## Equus caballus hemoglobin subunit beta (NP_001157490.1)

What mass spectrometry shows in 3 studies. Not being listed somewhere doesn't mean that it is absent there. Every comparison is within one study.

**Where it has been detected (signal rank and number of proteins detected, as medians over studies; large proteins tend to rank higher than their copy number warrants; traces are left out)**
• gluteal muscle [#10 of 310 (1 study)]
• conceptus [#330 of 730 (1 study)]

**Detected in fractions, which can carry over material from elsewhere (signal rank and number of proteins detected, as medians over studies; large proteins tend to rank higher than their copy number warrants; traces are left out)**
• uterine fluid, extracellular vesicles [#100 of 950 (1 study)]